HexCer 18:2;O2/23:1

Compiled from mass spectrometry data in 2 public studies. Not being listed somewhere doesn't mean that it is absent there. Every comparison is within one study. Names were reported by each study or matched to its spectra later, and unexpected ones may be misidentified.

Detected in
* blood plasma (Homo sapiens)	1 study
* superior frontal grey matter (Homo sapiens)	1 study
* superior frontal white matter (Homo sapiens)	1 study
* superior parietal grey matter (Homo sapiens)	1 study
* superior parietal white matter (Homo sapiens)	1 study